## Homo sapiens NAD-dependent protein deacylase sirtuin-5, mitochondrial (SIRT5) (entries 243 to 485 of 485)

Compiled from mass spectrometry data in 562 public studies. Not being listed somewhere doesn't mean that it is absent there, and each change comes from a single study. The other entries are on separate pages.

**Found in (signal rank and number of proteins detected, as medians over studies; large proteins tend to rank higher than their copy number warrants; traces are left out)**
MV4-11 cells; #4200 of 8400 (2 studies, 3500 to 5000)
renal proximal tubular epithelial cells (Homo sapiens with BK polyomavirus); #4000 of 7500 (1 study)
iPSC-derived neurons; #4000 of 7500 (4 studies, 3500 to 4800)
bronchial epithelial cells (Homo sapiens with Severe acute respiratory syndrome-related coronavirus); #3400 of 5400 (1 study)
colon; #3500 of 5600 (2 studies, 2800 to 4100)
pelvis; #3400 of 5400 (1 study)
fibroblasts (Homo sapiens with human cytomegalovirus); #3800 of 6600 (1 study)
iPSC-derived midbrain progenitor cells; #3800 of 6700 (1 study)
RCC4 cells; #3700 of 6300 (1 study)
midbrain organoids; #3700 of 6300 (1 study)
iPSC-derived cardiac cells; #3800 of 6800 (1 study)
bronchial epithelial cells; #3400 of 5500 (1 study)
TEX cells; #3800 of 6800 (1 study)
colon goblet cells; #3800 of 6800 (1 study)
breast tumor; #3200 of 4700 (2 studies)
SW480 cells; #4200 of 8200 (4 studies, 3800 to 5500)
lung; #4400 of 8800 (3 studies, 3500 to 4500)
Huh7 cells; #4100 of 7800 (6 studies, 2900 to 4600)
OVCAR-8 cells; #3700 of 6300 (2 studies, 3400 to 4100)
peripheral blood mononuclear cells; #3800 of 6500 (2 studies, 3300 to 4300)
induced hepatocytes; #3600 of 5900 (1 study)
urothelial cells (Homo sapiens with BK polyomavirus); #4100 of 7500 (1 study)
exocrine pancreas parenchyma; #3600 of 5900 (1 study)
urothelial cells; #4100 of 7500 (1 study)
T47D cells; #3600 of 5900 (1 study)
pancreas; #3800 of 6300 (2 studies, 3600 to 3900)
D283 Med cells; #4600 of 9600 (1 study)
Ramos cells; #3800 of 6600 (3 studies, 3100 to 3900)
SKM-1 cells; #3700 of 6000 (1 study)
endothelial colony forming cells; #4300 of 8300 (1 study)
melanoma; #4100 of 7400 (2 studies, 4000 to 4200)
RS4;11 cells; #3600 of 5800 (1 study)
K029A cells; #3900 of 6600 (1 study)
cultured breast cell line; #4000 of 6900 (1 study)
liver endothelial cells; #4400 of 8400 (1 study)
kidney endothelial cells; #4400 of 8500 (1 study)
blood outgrowth endothelial cells; #4400 of 8300 (1 study)
NALM-6 cells; #4300 of 8100 (1 study)
PC-3 cells; #4100 of 7200 (6 studies, 1800 to 4500)
MRC-5 cells; #3700 of 5900 (1 study)
CD4+ CAR-T cells; #3400 of 5100 (1 study)
JeKo-1 cells; #3600 of 5500 (1 study)
lung endothelial cells; #4500 of 8500 (1 study)
cardiac endothelial cells; #4500 of 8400 (1 study)
EA.hy926 cells; #4300 of 7900 (2 studies, 3900 to 4800)
GAMG cells; #4200 of 7400 (1 study)
iPSC-derived astrocytes (Homo sapiens with JC polyomavirus); #4300 of 7600 (1 study)
MOLM-13 cells; #4300 of 7600 (2 studies, 4100 to 4500)
skin organoid epidermis; #4100 of 7100 (1 study)
DKFZ-BT66 cells; #3700 of 5700 (1 study)
A549 cells; #4300 of 7700 (10 studies, middle half 3300 to 5100)
SH-SY5Y cells; #4300 of 7500 (7 studies, 2300 to 5700)
Merkel cell carcinoma xenograft tumor (Homo sapiens with Mus musculus); #5100 of 11000 (1 study)
induced neurons; #4300 of 7600 (3 studies, 3500 to 4400)
CD4+ T cells; #4400 of 7700 (2 studies, 3800 to 5000)
bronchial epithelial cells (Homo sapiens with Severe acute respiratory syndrome coronavirus 2); #3600 of 5400 (1 study)
dermal fibroblasts; #3800 of 5900 (3 studies, 3800 to 4400)
JJN-3 cells; #4600 of 8400 (1 study)
breast; #3900 of 5900 (1 study)
skin; #3700 of 5400 (1 study)
SW1990 cells; #4300 of 7000 (1 study)
A549 cells (Homo sapiens with Influenza A virus); #4800 of 8800 (2 studies, 4000 to 5500)
MRC-5 cells (Homo sapiens with Simian adenovirus Y25 with Severe acute respiratory syndrome coronavirus 2); #3900 of 5900 (1 study)
Caco-2 cells (Homo sapiens with Severe acute respiratory syndrome coronavirus 2); #3900 of 5900 (2 studies, 3000 to 4900)
RKO cells; #4100 of 6600 (4 studies, 3200 to 4800)
HAP1 cells; #4300 of 7200 (5 studies, 3700 to 5200)
EBC-1 cells; #4300 of 7100 (1 study)
NCI-H292 cells; #3900 of 6000 (1 study)
placenta barrier model; #4300 of 7000 (1 study)
neural progenitor cells; #4400 of 7500 (2 studies)
mesenchymal stem cells; #4300 of 7200 (2 studies, 4300 to 4400)
thoracic aorta; #4200 of 6800 (1 study)
trophectoderm-like cells; #4800 of 8600 (1 study)
peripheral blood leukemia cells; #3900 of 5700 (2 studies, 3800 to 3900)
HT-29 cells; #4700 of 8300 (4 studies, 3900 to 5400)
differentiated neural progenitor cells; #4000 of 5900 (1 study)
DLD-1 cells; #4900 of 8900 (3 studies, 2900 to 5700)
kidney tubular epithelial cells; #5000 of 9200 (1 study)
esophagus; #4000 of 6000 (1 study)
HT-1080 cells; #4700 of 8200 (1 study)
aortic endothelial cells; #4800 of 8600 (1 study)
neurons; #4000 of 5800 (1 study)
pluripotent stem cells; #3900 of 5600 (1 study)
HEK293 cells; #4400 of 7100 (20 studies, middle half 3600 to 4700)
cholangiocytes; #4500 of 7500 (1 study)
brain endothelial cells; #4900 of 8500 (1 study)
double-positive cells; #4000 of 5800 (1 study)
T-ALL cells; #4600 of 7500 (1 study)
SW620 cells; #4500 of 7200 (2 studies, 4000 to 5000)
Calu-3 cells (Homo sapiens with Severe acute respiratory syndrome coronavirus 2); #4600 of 7400 (3 studies, 3100 to 4900)
luminal progenitor cells; #4000 of 5800 (1 study)
U-87 MG cells; #4700 of 7900 (2 studies, 4100 to 5300)
Ishikawa cells; #4400 of 6800 (1 study)
KBM-7 cells; #4600 of 7500 (1 study)
QBI-293 cells; #4500 of 7000 (1 study)
medulloblastoma; #4700 of 7700 (2 studies, 3800 to 5600)
MCF10A cells; #4600 of 7400 (3 studies, 4300 to 5700)
Huh7 cells (Homo sapiens with MERS coronavirus); #4500 of 6900 (1 study)
A431 cells; #4800 of 8000 (2 studies, 4100 to 5500)
PEO1 cells; #4300 of 6300 (1 study)
A549-hACE2 cells; #4500 of 6700 (1 study)
cultured cancer cells; #5000 of 8300 (1 study)
HMy2.C1R cells; #4800 of 7700 (1 study)
A549-hACE2 cells (Homo sapiens with Severe acute respiratory syndrome coronavirus 2); #4500 of 6700 (1 study)
COR-L24 cells; #5100 of 8500 (1 study)
foreskin fibroblasts; #4700 of 7200 (1 study)
hESC-derived organoids; #4700 of 7200 (1 study)
LM2 cells; #4700 of 7100 (1 study)
iPSC-derived neural cells; #5000 of 8300 (1 study)
hepatic stellate cells; #4400 of 6400 (1 study)
WM239A cells; #4700 of 7200 (1 study)
cancer-associated fibroblasts; #4400 of 6400 (1 study)
liver sinusoidal endothelial cells; #4600 of 6800 (1 study)
HUVEC; #5300 of 8900 (2 studies, 4800 to 5700)
ARPE-19 cells; #5100 of 8300 (1 study)
MIA PaCa-2 cells; #4600 of 6800 (5 studies, 3400 to 4800)
valve interstitial cells; #4900 of 7600 (1 study)
OV231 cells; #4800 of 7200 (1 study)
pancreatic tumor; #5100 of 8200 (2 studies, 4900 to 5300)
TIG-3 cells; #4600 of 6700 (1 study)
1321N1 cells; #6000 of 11000 (1 study)
iPSC-derived neuronal cells; #5100 of 7600 (1 study)
gastric cancer cell lines; #5000 of 7500 (1 study)
BLM cells; #5200 of 7700 (1 study)
glioma stem cells; #5600 of 8500 (2 studies, 4400 to 6700)
medulloblastoma tumor; #5700 of 8300 (1 study)
IMR-90 cells; #6100 of 8800 (1 study)

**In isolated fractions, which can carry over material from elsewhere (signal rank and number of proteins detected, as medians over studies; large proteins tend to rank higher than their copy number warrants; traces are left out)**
angular gyrus, sarkosyl-insoluble fraction; #550 of 7500 (1 study)
spinal cord, synaptoneurosomes; #1400 of 5500 (1 study)

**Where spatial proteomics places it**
mitochondrion; Flp-In 293 cells, liver, HEK293 cells, SGBS adipocytes, THP-1 cells

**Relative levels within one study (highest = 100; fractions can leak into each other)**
HCC1937 cells 100, HCC70 cells 66, MCF7 cells 64, LCC2 cells 62, down to HCC1954 cells 46
hepatocytes 100, Kupffer cells 16, hepatic stellate cells 7, liver sinusoidal endothelial cells 6
KG-1 cells 100, SKM-1 cells 66, RS4;11 cells 62, MOLM-13 cells 46, down to HEL92.1.7 cells 10
KYSE-270 cells 100, COR-L24 cells 71, SU.86.86 cells 38, TT cells 35
HepG2 cells 100, Hep3B cells 70, PLC/PRF/5 cells 43, HuH-6 cells 36, down to Huh7 cells 24
NCI-H1975 cells 100, NCI-H2030 cells 65, K562 cells 56, MCF7 cells 54, down to SK-MEL-147 cells 13
HPAC cells 100, Panc 10.05 cells 64, MIA PaCa-2 cells 28, AsPC-1 cells 25, down to SW1990 cells 18
LNCaP cells 100, Jurkat cells 65, RKO cells 46, K562 cells 45, down to U2OS cells 5
HepG2 cells 100, Hep3B cells 70, PLC/PRF/5 cells 43, Huh-6 cells 37, down to Huh7 cells 24
fractions of neural stem cells: cytosol 100, whole 87, nucleus 33
NOMO-1 cells 100, K562 cells 69, MOLM-16 cells 44
fractions of MDA-MB-231 cells: motile vesicles 100, blebbisomes 47, small extracellular vesicles 33

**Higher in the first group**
human A1847 ovarian cancer cells | dBET6-resistant vs parental | 1.6-fold (n=4)
human A1847 ovarian cancer cells | thalidomide-degrader-resistant vs parental | 1.6-fold (n=4)
human neocortex-derived neuroepithelial stem cell cultures | 30 days of differentiation vs undifferentiated stem cells | 4-fold (n=3)
human neocortex-derived neuroepithelial stem cell cultures | 60 days of differentiation vs undifferentiated stem cells | 5.3-fold (n=3)
human neocortex-derived neuroepithelial stem cell cultures | 90 days of differentiation vs undifferentiated stem cells | 4.8-fold (n=3)
human neocortex-derived neuroepithelial stem cell cultures | 120 days of differentiation vs undifferentiated stem cells | 3.6-fold (n=2)
human gingival fibroblasts cultured in vitro | HSV-1 infection 72 h vs 0 h | 1.5-fold (n=3)
human HCC827 lung adenocarcinoma cells | gefitinib-resistant HCC827/GR vs parental HCC827 | 1.7-fold (n=3)
human HEK293T cells | NDUFA8 knockout vs wild type | 1.6-fold (n=3)
human HMC3 microglial cells | narciclasine (24 h) vs DMSO | 1.9-fold (n=3)
human HMC3 microglial cells | Torin2 (24 h) vs DMSO | 2.8-fold (n=3)
human imBMEP-A immortalized bone marrow erythroid progenitor cells | day 7 vs day 0 of differentiation | 1.6-fold (n=8)
human induced pluripotent stem cells 201B7 vs human dermal fibroblasts HDF1388 in culture | iPSC 201B7 vs parental dermal fibroblasts | 2.8-fold (n=3)
immortalized human KM155C25 skeletal muscle satellite cells | differentiation day 4 (96 h) vs proliferating myoblasts (day -1) | 1.5-fold (n=3)
human LNCaP prostate cancer cells vs human RWPE-1 benign prostate epithelial cells | LNCaP prostate cancer cells vs benign RWPE-1 cells, both in MEM | 1.8-fold (n=3)
human MCF-7 breast cancer cells FACS-sorted from 3D spheroids | co-culture with neural progenitor cells vs spheroids alone | 1.5-fold (n=4)
human MCF7 breast cancer cells | STARD7 shRNA knockdown vs control shRNA | 1.7-fold (n=3)
human MCF7 breast cancer cells | long-term estrogen-deprived (LTED) vs parental, both serum-starved and unstimulated | 1.7-fold (n=3)
human MCF7 breast cancer cells | long-term estrogen-deprived (LTED) cells in their own estrogen-free medium vs parental cells in normal medium | 1.6-fold (n=3)
human MCF7 breast cancer cells | tamoxifen-resistant (TAMR) cells with 4-hydroxytamoxifen vs parental cells in normal medium | 1.7-fold (n=3)
human MCF7 breast cancer cells | long-term estrogen deprivation vs parental regular medium | 2-fold (n=3)
human MDA-MB-231 breast cancer cells | palbociclib (7 days) vs DMSO, in serum-containing medium | 1.4-fold (n=2)
pancreatic cells differentiated in vitro from human embryonic stem cell line HUES8 | day 59 duct-like organoids vs day 13 pancreatic progenitors | 1.8-fold (n=3)
human PaTu-8902 pancreatic cancer cells | 500 nM brequinar (7 days) vs DMSO | 1.3-fold (n=3)
human ReNcell neural stem cells differentiated into neurons | day 3 vs day 0 of neuronal induction, 2D culture | 1.5-fold (n=2)
human ReNcell neural stem cells differentiated into neurons | day 8 vs day 0 of neuronal induction, 2D culture | 1.9-fold (n=2)
human ReNcell neural stem cells differentiated into neurons | day 18 vs day 0 of neuronal induction, 2D culture | 2-fold (n=2)
human ReNcell neural stem cells differentiated into neurons | day 18 vs day 0 of neuronal induction, 3D culture | 1.4-fold (n=2)
primary human retinal endothelial cells | miR-143 mimic vs scrambled control miRNA | 1.6-fold (n=4)
human RPE1 cells arrested in G1 with palbociclib | palbociclib 6 days vs 2 days | 1.4-fold (n=3)
human SH-SY5Y neuroblastoma cells | differentiated vs undifferentiated, wild type | 1.8-fold (n=3)
human SH-SY5Y neuroblastoma cells | retinoic acid in 10% FBS for 6 days vs undifferentiated | 1.5-fold (n=3)
human SH-SY5Y neuroblastoma cells | retinoic acid then retinoic acid plus TPA in 10% FBS for 6 days vs undifferentiated | 1.7-fold (n=3)
human SH-SY5Y neuroblastoma cells | retinoic acid in 3% FBS for 6 days vs undifferentiated | 1.6-fold (n=3)
human SH-SY5Y neuroblastoma cells | retinoic acid then retinoic acid plus TPA in 3% FBS for 6 days vs undifferentiated | 1.9-fold (n=3)
human SH-SY5Y neuroblastoma cells | differentiation for 10 days vs undifferentiated, wild type | 2.2-fold (n=3)
human SU-DHL-6 diffuse large B cell lymphoma cells | DOT1L inhibitor plus EZH2 inhibitor vs DMSO | 1.7-fold (n=4)
human SW620 colorectal adenocarcinoma cells vs human SW480 colorectal adenocarcinoma cells | SW620 vs SW480 cells | 1.4-fold (n=3)
PMA-differentiated human THP-1 macrophages vs human THP-1 cells | PMA-differentiated M0 macrophages vs undifferentiated THP-1 monocytes | 3.4-fold (n=3)
human U-2 OS osteosarcoma cells | CPSF6 knockdown vs non-silencing control, both at 37 °C | 1.8-fold (n=4)
human U-2 OS osteosarcoma cells | CPSF6 knockdown vs non-silencing control, both at 39 °C | 1.6-fold (n=4)
human WaGa Merkel cell carcinoma cells | TA shRNA knockdown vs wild type (10 days) | 1.6-fold (n=3)
human WI-38 fibroblast cells | aging vs control | 1.4-fold

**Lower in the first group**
human A549-ACE2 cells | DZNep vs vehicle, SARS-CoV infected | 1.5-fold (n=4)
human A673 Ewing sarcoma cells | 3D culture vs 2D adherent culture, control shGFP cells | 1.8-fold (n=3)
human ASC/TERT1 adipose-derived mesenchymal stem cells carrying an empty vector | osteogenic induction for 14 days vs growth medium (day 0), mock control cells | 1.6-fold (n=3)
primary B cells isolated from human peripheral blood and cultured | EBV infection (2 days) vs uninfected | 1.5-fold (n=3)
primary B cells isolated from human peripheral blood and cultured | EBV infection (4 days) vs uninfected | 1.5-fold (n=3)
primary B cells isolated from human peripheral blood and cultured | EBV infection (7 days) vs uninfected | 1.5-fold (n=3)
primary B cells isolated from human peripheral blood and cultured | EBV infection (14 days) vs uninfected | 1.5-fold (n=3)
primary B cells isolated from human peripheral blood and cultured | EBV infection (28 days) vs uninfected | 1.5-fold (n=3)
brain tissue from human donors | c9+FTLD-TDP vs healthy control | 2.7-fold (n=10)
primary normal human bronchial epithelial cells (NHBE) grown in culture | DZNep vs vehicle, SARS-CoV infected | 1.6-fold (n=6)
primary chronic lymphocytic leukemia B cells from peripheral blood of patients, cultured ex vivo | 96 h after BCR stimulation vs before stimulation | 1.5-fold (n=6)
frontal cortex tissue homogenates from human donors | cerebral amyloid angiopathy vs non-demented controls (Braak 0-3) | 2-fold (n=5)
human HCT116 colorectal cancer cells | BRG1 knockout after 8 months vs early time point | 1.4-fold (n=2)
mitochondria isolated from human HEK293 cells | GTPBP8 knockout vs wild type | 1.8-fold (n=3)
human hiPSC-derived Ngn2-induced neurons vs human hiPSCs | Ngn2-induced neurons (18 days) vs hiPSCs | 1.7-fold (n=2)
H9 human embryonic stem cells differentiating into induced neurons by NGN2 induction | day 2 vs day 0 of neuronal differentiation | 1.3-fold (n=2)
H9 human embryonic stem cells differentiating into induced neurons by NGN2 induction | day 4 vs day 0 of neuronal differentiation | 1.5-fold (n=2)
H9 human embryonic stem cells differentiating into induced neurons by NGN2 induction | day 6 vs day 0 of neuronal differentiation | 1.7-fold (n=2)
H9 human embryonic stem cells differentiating into induced neurons by NGN2 induction | day 8 vs day 0 of neuronal differentiation | 1.7-fold (n=2); this study has 2 more such comparisons
human iPSC-derived endothelial cells vs human induced pluripotent stem cells | iPSC-derived endothelial cells (day 21) vs undifferentiated iPSCs | 2.6-fold (n=3)
human KOLF2.1J iPSCs differentiated into neurons in culture | day 3 of neuronal differentiation vs undifferentiated iPSCs | 2-fold (n=5)
human KOLF2.1J iPSCs differentiated into neurons in culture | day 7 of neuronal differentiation vs undifferentiated iPSCs | 1.8-fold (n=5)
human NGN3-inducible iPSC-derived neurons (NGN3m line) differentiated in culture | day 3 vs day 0 of doxycycline-induced NGN3 differentiation | 2.1-fold (n=3)
human NGN3-inducible iPSC-derived neurons (NGN3m line) differentiated in culture | day 5 vs day 0 of doxycycline-induced NGN3 differentiation | 1.9-fold (n=3)
human Ff-I01 iPSCs differentiated into hepatocyte-like cells in 2D culture | day 4 of differentiation vs day 0 iPSCs | 2.2-fold (n=2)
human Ff-I01 iPSCs differentiated into hepatocyte-like cells in 2D culture | day 7 of differentiation vs day 0 iPSCs | 2.5-fold (n=3)
human Ff-I01 iPSCs differentiated into hepatocyte-like cells in 2D culture | day 9 of differentiation vs day 0 iPSCs | 2.6-fold (n=3)
human Ff-I01 iPSCs differentiated into hepatocyte-like cells in 2D culture | day 11 of differentiation vs day 0 iPSCs | 2.4-fold (n=3); this study has 2 more such comparisons
human K029A melanoma cells | chronic BRAF-inhibitor resistant vs parental, both DMSO-treated | 2-fold (n=3)
kidney organoids differentiated from human induced pluripotent stem cells | day 34 vs day 22 of differentiation | 1.6-fold (n=3)
liver tissue from patients with hepatocellular carcinoma | hepatocellular carcinoma tumor vs adjacent non-tumor tissue | 1.9-fold (n=124)
liver tissue of hepatocellular carcinoma patients | hepatocellular carcinoma tumor vs matched adjacent non-tumor tissue | 2.8-fold (n=8)
formalin-fixed paraffin-embedded liver tissue from patients with hepatocellular carcinoma | lymphocyte-rich hepatocellular carcinoma vs adjacent normal tissue | 1.8-fold (n=13)
RIPA-soluble protein fraction of human liver tissue | severe alcohol-related hepatitis vs healthy liver | 1.6-fold (n=11)
human LX2 hepatic stellate cells | 25% cell-free amniotic fluid vs none, both with TGFb | 2-fold (n=3)
human MDA-MB-231 triple-negative breast cancer cells | TR-57 (150 nM, 48 h) vs DMSO vehicle | 1.7-fold (n=11)
human MDA-MB-231 breast cancer cells vs human MCF-10A breast epithelial cells | MDA-MB-231 triple-negative breast cancer cells vs non-tumorigenic MCF-10A cells | 2.1-fold (n=9)
human PSN1 pancreatic cancer cells | JNJ-64619178 plus indisulam (96 h) vs DMSO | 1.6-fold (n=8)
formalin-fixed paraffin-embedded soft tissue sarcoma tumours from patients | synovial sarcoma vs undifferentiated pleomorphic sarcoma | 4.5-fold (n=8)

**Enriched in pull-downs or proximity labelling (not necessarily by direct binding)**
streptavidin pull-downs of biotin-labelled proteins from human HEK293 cells expressing mitochondrial matrix-targeted APEX2 | MTS-APEX2 labelling pull-down vs negative control | quantified only in MTS-APEX2 (n=3)
anti-FLAG pull-downs from human HEK293T cells | NUDT5-3xFlag pull-down vs untagged control pull-down | 4.8-fold (n=3, technical repeats)
streptavidin pull-downs of cell-surface proximity-labelled human MEL562 melanoma cells | TLR7 probe vs IgG control | quantified only in TLR7 probe (n=3)

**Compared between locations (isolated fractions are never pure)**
Homo sapiens | primary adipocytes vs stromal vascular fraction | 2.2-fold higher (n=7)
extracellular vesicles isolated by density gradient from postmortem brain tissue of individuals with Alzheimer's disease | density fraction 7 (mitochondria-enriched EVs) vs fraction 4 (endo-lysosomal-enriched EVs) | 2.4-fold higher (n=8)
extracellular vesicles isolated by density gradient from postmortem brain tissue of individuals with Alzheimer's disease | density fraction 8 vs fraction 1 | 12-fold higher (n=5)
Homo sapiens CD4+ T cells | membrane/organelle fraction vs cytosol, resting cells | 1.5-fold higher (n=3)
Homo sapiens HEK293F cells | nuclear fraction vs cytoplasmic fraction | 2.2-fold lower (n=4)
Homo sapiens | hepatic stellate cells vs hepatocytes | 13-fold lower (n=3)
Homo sapiens | HepG2 cells vs PH5CH hepatocytes | 3.5-fold higher (n=3)
Homo sapiens | KURAMOCHI vs OVSAHO cells | 1.9-fold higher (n=6)
Homo sapiens | KURAMOCHI vs NIHOVCAR3 cells | 2.8-fold higher (n=6)
Homo sapiens | KURAMOCHI vs CAOV3 cells | 2.9-fold higher (n=6)
Homo sapiens | liver sinusoidal endothelial cells vs hepatocytes | 16-fold lower (n=3)
extracellular vesicles from human MDA-MB-231 breast cancer cells | MoVes vs small EVs | 3-fold higher (n=3)
human neural stem cells | nucleus vs whole cell input | 2.5-fold lower (n=4)
human neural stem cells | nucleus vs cytosol | 2.9-fold lower (n=4)
Homo sapiens skeletal muscle | type II vs type I fibers, before training | 1.5-fold lower (n=12)
Homo sapiens | skull vs pelvis | 2-fold lower (n=15)